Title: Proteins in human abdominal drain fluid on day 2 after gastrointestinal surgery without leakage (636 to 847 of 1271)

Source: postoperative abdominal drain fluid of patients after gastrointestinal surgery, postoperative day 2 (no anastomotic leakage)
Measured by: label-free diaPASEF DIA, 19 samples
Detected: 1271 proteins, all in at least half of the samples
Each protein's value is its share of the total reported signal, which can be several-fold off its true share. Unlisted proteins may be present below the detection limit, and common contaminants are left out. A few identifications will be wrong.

Latexin (LXN): 59 ppm, seen in 18 of 19; T-complex protein 1 subunit beta (CCT2): 59 ppm; SPARC (SPARC): 59 ppm, seen in 18 of 19; BTB/POZ domain-containing protein KCTD12 (KCTD12): 59 ppm; Collagen alpha-2(VI) chain (COL6A2): 59 ppm; T-complex protein 1 subunit zeta (CCT6A): 58 ppm, seen in 18 of 19; Myoglobin (MB): 58 ppm, seen in 18 of 19; Cartilage oligomeric matrix protein (COMP): 58 ppm; Aldehyde dehydrogenase family 16 member A1 (ALDH16A1): 58 ppm, seen in 15 of 19; ABC-type oligopeptide transporter ABCB9 (ABCB9): 58 ppm, seen in 12 of 19; Proteasome subunit beta type-8 (PSMB8): 58 ppm; Ribose-5-phosphate isomerase (RPIA): 58 ppm, seen in 18 of 19; Heat shock protein beta-1 (HSPB1): 57 ppm; Aminopeptidase N (ANPEP): 57 ppm; Heterogeneous nuclear ribonucleoprotein D0 (HNRNPD): 57 ppm; Ubiquitin-conjugating enzyme E2 L3 (UBE2L3): 57 ppm, seen in 18 of 19.
Eukaryotic initiation factor 4A-I (EIF4A1): 57 ppm; Immunoglobulin lambda variable 3-1 (IGLV3-1): 57 ppm, seen in 17 of 19; Bifunctional purine biosynthesis protein ATIC (ATIC): 57 ppm; Elongation factor 1-gamma (EEF1G): 57 ppm; Heat shock 70 kDa protein 4 (HSPA4): 57 ppm; Probable ATP-dependent RNA helicase DDX5 (DDX5/DDX17): 56 ppm, seen in 18 of 19; Protein phosphatase 3 catalytic subunit alpha (PPP3CA): 56 ppm, seen in 14 of 19; Peptidase inhibitor 16 (PI16): 56 ppm; Proteasome subunit beta type-4 (PSMB4): 56 ppm; Annexin A4 (ANXA4): 56 ppm, seen in 18 of 19; Mitogen-activated protein kinase 1 (MAPK1): 56 ppm, seen in 15 of 19; Ubiquitin carboxyl-terminal hydrolase 14 (USP14): 56 ppm, seen in 18 of 19; Cadherin-1 (CDH1): 56 ppm; Pantetheinase (VNN1): 56 ppm, seen in 18 of 19; Vascular cell adhesion protein 1 (VCAM1): 56 ppm; Ribonuclease 4 (RNASE4): 56 ppm.
Small ribosomal subunit protein uS3 (RPS3): 56 ppm; Vitamin K-dependent protein C (PROC): 56 ppm; Sushi repeat-containing protein SRPX (SRPX): 55 ppm, seen in 18 of 19; Plectin (PLEC): 55 ppm; Translin (TSN): 55 ppm, seen in 18 of 19; Lamin-B1 (LMNB1): 55 ppm; Cathepsin S (CTSS): 54 ppm; Dipeptidyl peptidase 3 (DPP3): 54 ppm, seen in 18 of 19; Small ribosomal subunit protein uS8 (RPS15A): 54 ppm, seen in 13 of 19; Citrate synthase, mitochondrial (CS): 54 ppm; Spectrin alpha chain, non-erythrocytic 1 (SPTAN1): 54 ppm; Amine oxidase [copper-containing] 3 (AOC3): 54 ppm; Ras-related protein Rab-2A (RAB2A): 54 ppm; Calsyntenin-1 (CLSTN1): 53 ppm, seen in 18 of 19; Tyrosine-protein phosphatase non-receptor type 6 (PTPN6): 53 ppm; Receptor-type tyrosine-protein phosphatase C (PTPRC): 53 ppm.
Acidic leucine-rich nuclear phosphoprotein 32 family member B (ANP32B): 53 ppm, seen in 18 of 19; Dopamine beta-hydroxylase (DBH): 53 ppm; Dipeptidyl peptidase 4 (DPP4): 53 ppm, seen in 17 of 19; Obg-like ATPase 1 (OLA1): 53 ppm, seen in 16 of 19; cAMP-dependent protein kinase catalytic subunit alpha (PRKACA): 53 ppm, seen in 17 of 19; Endosialin (CD248): 53 ppm; Prolow-density lipoprotein receptor-related protein 1 (LRP1): 53 ppm; Noelin (OLFM1): 52 ppm; Activated RNA polymerase II transcriptional coactivator p15 (SUB1): 52 ppm, seen in 16 of 19; Neutral alpha-glucosidase AB (GANAB): 52 ppm; V-type proton ATPase subunit B, brain isoform (ATP6V1B2): 52 ppm; L-xylulose reductase (DCXR): 52 ppm, seen in 17 of 19; Heterogeneous nuclear ribonucleoprotein A3 (HNRNPA3): 52 ppm, seen in 18 of 19; Acidic leucine-rich nuclear phosphoprotein 32 family member A (ANP32A): 52 ppm, seen in 17 of 19; T-complex protein 1 subunit alpha (TCP1): 52 ppm, seen in 18 of 19; Nidogen-1 (NID1): 52 ppm, seen in 18 of 19.
Elongation factor 1-delta (EEF1D): 52 ppm, seen in 18 of 19; Glucosamine-6-phosphate deaminase 1 (GNPDA1): 52 ppm, seen in 17 of 19; Myosin-7 (MYH7): 51 ppm, seen in 16 of 19; Collagen alpha-1(XV) chain (COL15A1): 51 ppm; Guanine nucleotide-binding protein G(I)/G(S)/G(T) subunit beta-1 (GNB1): 51 ppm; Laminin subunit gamma-1 (LAMC1): 50 ppm; Poly(rC)-binding protein 2 (PCBP2): 50 ppm; Ras-related protein Ral-A (RALA/RALB): 50 ppm, seen in 17 of 19; Nucleoside diphosphate kinase B (NME2): 50 ppm, seen in 16 of 19; Rab GDP dissociation inhibitor alpha (GDI1): 50 ppm, seen in 18 of 19; Lysosome-associated membrane glycoprotein 1 (LAMP1): 49 ppm; RNA-binding protein Raly (RALY): 49 ppm, seen in 17 of 19; Coronin-7 (CORO7): 49 ppm, seen in 16 of 19; Immunoglobulin kappa variable 2D-30 (IGKV2D-30): 49 ppm; Annexin A7 (ANXA7): 49 ppm, seen in 17 of 19; ATP-dependent 6-phosphofructokinase, liver type (PFKL): 49 ppm.
Proteasome subunit beta type-7 (PSMB7): 49 ppm, seen in 13 of 19; Neutrophil cytosol factor 4 (NCF4): 49 ppm, seen in 17 of 19; Growth factor receptor-bound protein 2 (GRB2): 49 ppm; 26S proteasome non-ATPase regulatory subunit 9 (PSMD9): 49 ppm, seen in 17 of 19; Drebrin-like protein (DBNL): 48 ppm; ATP-dependent RNA helicase DDX39A (DDX39A/DDX39B): 48 ppm; Thioredoxin reductase 1, cytoplasmic (TXNRD1): 48 ppm, seen in 17 of 19; Resistin (RETN): 48 ppm, seen in 16 of 19; Exportin-1 (XPO1): 48 ppm, seen in 17 of 19; Vesicle-fusing ATPase (NSF): 48 ppm, seen in 16 of 19; 14-3-3 protein theta (YWHAQ): 47 ppm; Ras-related protein Rab-27A (RAB27A): 47 ppm, seen in 17 of 19; Platelet-activating factor acetylhydrolase IB subunit beta (PAFAH1B1): 47 ppm, seen in 17 of 19; NADPH oxidase 2 (CYBB): 47 ppm; 26S proteasome regulatory subunit 7 (PSMC2): 47 ppm, seen in 15 of 19; Collagen alpha-1(XII) chain (COL12A1): 47 ppm, seen in 16 of 19.
Annexin A11 (ANXA11): 47 ppm, seen in 18 of 19; Laminin subunit beta-1 (LAMB1): 47 ppm; Glutathione S-transferase LANCL1 (LANCL1): 47 ppm, seen in 15 of 19; Heme-binding protein 1 (HEBP1): 46 ppm, seen in 17 of 19; Tyrosine-protein phosphatase non-receptor type substrate 1 (SIRPA): 46 ppm, seen in 18 of 19; Decorin (DCN): 46 ppm, seen in 17 of 19; Proteasome subunit alpha type-5 (PSMA5): 46 ppm, seen in 18 of 19; Retinoic acid receptor responder protein 1 (RARRES1): 46 ppm, seen in 14 of 19; Myosin light chain 1/3, skeletal muscle isoform (MYL1): 46 ppm; Malate dehydrogenase, mitochondrial (MDH2): 46 ppm, seen in 16 of 19; Small nuclear ribonucleoprotein Sm D3 (SNRPD3): 46 ppm; Immunoglobulin heavy variable 1-24 (IGHV1-24): 46 ppm; Ras-related protein Rab-18 (RAB18): 45 ppm, seen in 15 of 19; Fibulin-5 (FBLN5): 45 ppm; Basigin (BSG): 45 ppm; DNA damage-binding protein 1 (DDB1): 45 ppm, seen in 17 of 19.
26S proteasome non-ATPase regulatory subunit 2 (PSMD2): 45 ppm, seen in 18 of 19; 1,4-alpha-glucan-branching enzyme (GBE1): 45 ppm, seen in 17 of 19; Mitogen-activated protein kinase 14 (MAPK14): 45 ppm, seen in 16 of 19; Protein phosphatase 1 regulatory subunit 7 (PPP1R7): 45 ppm, seen in 18 of 19; Interleukin enhancer-binding factor 3 (ILF3): 45 ppm; Dematin (DMTN): 44 ppm, seen in 13 of 19; Small ribosomal subunit protein uS13 (RPS18): 44 ppm, seen in 18 of 19; PITH domain-containing protein 1 (PITHD1): 44 ppm, seen in 16 of 19; Endoplasmic reticulum resident protein 29 (ERP29): 44 ppm, seen in 18 of 19; Cytidine deaminase (CDA): 44 ppm; UV excision repair protein RAD23 homolog B (RAD23B): 44 ppm, seen in 18 of 19; N-acetylglucosamine-1-phosphotransferase subunit gamma (GNPTG): 44 ppm, seen in 13 of 19; Delta(14)-sterol reductase LBR (LBR): 44 ppm, seen in 14 of 19; Metalloproteinase inhibitor 2 (TIMP2): 44 ppm; X-ray repair cross-complementing protein 6 (XRCC6): 44 ppm; Serpin B6 (SERPINB6): 44 ppm.
ATP synthase F(1) complex subunit alpha, mitochondrial (ATP5F1A): 44 ppm, seen in 15 of 19; Major vault protein (MVP): 44 ppm, seen in 18 of 19; 26S proteasome non-ATPase regulatory subunit 6 (PSMD6): 43 ppm, seen in 14 of 19; Ras suppressor protein 1 (RSU1): 43 ppm, seen in 15 of 19; Multimerin-2 (MMRN2): 43 ppm; Farnesyl pyrophosphate synthase (FDPS): 43 ppm, seen in 18 of 19; Phospholipase B-like 1 (PLBD1): 42 ppm, seen in 17 of 19; Serine/threonine-protein kinase PAK 2 (PAK2): 42 ppm, seen in 17 of 19; Proteasome subunit alpha type-2 (PSMA2): 42 ppm; Platelet-activating factor acetylhydrolase IB subunit alpha1 (PAFAH1B3): 42 ppm, seen in 18 of 19; ATPase GET3 (GET3): 42 ppm, seen in 17 of 19; Tripeptidyl-peptidase 2 (TPP2): 42 ppm, seen in 17 of 19; Calcium-regulated heat-stable protein 1 (CARHSP1): 42 ppm, seen in 18 of 19; Lysosomal alpha-mannosidase (MAN2B1): 42 ppm, seen in 14 of 19; Proteasome subunit beta type-5 (PSMB5): 42 ppm, seen in 18 of 19; 26S proteasome non-ATPase regulatory subunit 3 (PSMD3): 41 ppm, seen in 17 of 19.
Thioredoxin domain-containing protein 17 (TXNDC17): 41 ppm; Fibrillin-1 (FBN1): 41 ppm; Laminin subunit alpha-4 (LAMA4): 41 ppm; 26S proteasome regulatory subunit 8 (PSMC5): 41 ppm, seen in 18 of 19; Mitogen-activated protein kinase 3 (MAPK3/MAPK1): 41 ppm, seen in 16 of 19; Coronin-1C (CORO1C): 41 ppm, seen in 18 of 19; Ras-related protein Rab-10 (RAB10): 40 ppm, seen in 18 of 19; Long-chain-fatty-acid--CoA ligase 1 (ACSL1): 40 ppm, seen in 15 of 19; Calcium-binding protein 39 (CAB39): 40 ppm; Myosin-1 (MYH1/MYH2): 40 ppm, seen in 16 of 19; Keratin, type II cytoskeletal 8 (KRT8): 40 ppm, seen in 16 of 19; ATP synthase F(1) complex subunit beta, mitochondrial (ATP5F1B): 40 ppm, seen in 16 of 19; Apolipoprotein C-II (APOC2): 40 ppm, seen in 12 of 19; WW domain-binding protein 2 (WBP2): 40 ppm, seen in 13 of 19; Twinfilin-2 (TWF2): 40 ppm; Thrombospondin-4 (THBS4): 39 ppm.
Coatomer subunit beta (COPB1): 39 ppm; Leukocyte surface antigen CD47 (CD47): 39 ppm, seen in 16 of 19; Abl interactor 1 (ABI1): 39 ppm, seen in 12 of 19; Small ribosomal subunit protein uS4 (RPS9): 39 ppm, seen in 16 of 19; 3-mercaptopyruvate sulfurtransferase (MPST): 39 ppm, seen in 16 of 19; Flotillin-1 (FLOT1): 39 ppm, seen in 17 of 19; Transgelin (TAGLN): 38 ppm; AP-2 complex subunit sigma (AP2S1): 38 ppm, seen in 11 of 19; Ubiquitin carboxyl-terminal hydrolase 5 (USP5): 38 ppm, seen in 18 of 19; Aldo-keto reductase family 1 member A1 (AKR1A1): 38 ppm, seen in 18 of 19; Phosphatidylinositol 3,4,5-trisphosphate 5-phosphatase 1 (INPP5D): 38 ppm, seen in 13 of 19; Inorganic pyrophosphatase (PPA1): 38 ppm, seen in 16 of 19; Porphobilinogen deaminase (HMBS): 38 ppm, seen in 14 of 19; Tryptophan--tRNA ligase, cytoplasmic (WARS1): 38 ppm; Nuclear transport factor 2 (NUTF2): 38 ppm, seen in 11 of 19; Alpha-adducin (ADD1): 38 ppm, seen in 16 of 19.
HLA class I histocompatibility antigen, A alpha chain (HLA-A): 38 ppm; Syntaxin-7 (STX7): 38 ppm, seen in 17 of 19; Polyadenylate-binding protein 1 (PABPC1): 37 ppm, seen in 18 of 19; Filamin-B (FLNB): 37 ppm, seen in 15 of 19; 55 kDa erythrocyte membrane protein (MPP1): 37 ppm, seen in 17 of 19; AP-1 complex subunit sigma-2 (AP1S2): 37 ppm, seen in 14 of 19; Rho-related GTP-binding protein RhoG (RHOG): 37 ppm; AP-2 complex subunit beta (AP2B1): 37 ppm, seen in 13 of 19; Glutaminyl-peptide cyclotransferase (QPCT): 37 ppm, seen in 15 of 19; Protein-arginine deiminase type-2 (PADI2): 37 ppm, seen in 18 of 19; Glutamine synthetase (GLUL): 37 ppm, seen in 16 of 19; Adenosine kinase (ADK): 37 ppm, seen in 15 of 19; SUMO-conjugating enzyme UBC9 (UBE2I): 37 ppm, seen in 17 of 19; Pyridoxal kinase (PDXK): 37 ppm, seen in 18 of 19; 10 kDa heat shock protein, mitochondrial (HSPE1): 37 ppm, seen in 17 of 19; Glycogen phosphorylase, muscle form (PYGM): 37 ppm, seen in 11 of 19.
Protein DDI1 homolog 2 (DDI2): 37 ppm, seen in 14 of 19; Cytosol aminopeptidase (LAP3): 37 ppm; AP-2 complex subunit mu (AP2M1): 37 ppm, seen in 17 of 19; Large ribosomal subunit protein uL10 (RPLP0): 36 ppm; Ficolin-1 (FCN1): 36 ppm, seen in 17 of 19; Na(+)/H(+) exchange regulatory cofactor NHE-RF1 (NHERF1): 36 ppm; Cytosolic non-specific dipeptidase (CNDP2): 36 ppm; Putative protein-lysine deacylase ABHD14B (ABHD14B): 36 ppm, seen in 18 of 19; Small ribosomal subunit protein eS25 (RPS25): 36 ppm, seen in 11 of 19; Amino acid transporter heavy chain SLC3A2 (SLC3A2): 36 ppm; ADP-ribosylation factor-like protein 8A (ARL8A/ARL8B): 36 ppm, seen in 13 of 19; Cartilage intermediate layer protein 1 (CILP): 36 ppm, seen in 15 of 19; Haloacid dehalogenase-like hydrolase domain-containing protein 2 (HDHD2): 36 ppm, seen in 15 of 19; Heterogeneous nuclear ribonucleoprotein M (HNRNPM): 36 ppm, seen in 17 of 19; Small ribosomal subunit protein uS5 (RPS2): 36 ppm; AP-2 complex subunit alpha-1 (AP2A1): 36 ppm, seen in 14 of 19.
Far upstream element-binding protein 1 (FUBP1): 36 ppm, seen in 16 of 19; Splicing factor, proline- and glutamine-rich (SFPQ): 36 ppm; Ras-related protein Rab-3D (RAB3D): 35 ppm, seen in 14 of 19; Collagen alpha-1(XIV) chain (COL14A1): 35 ppm, seen in 18 of 19.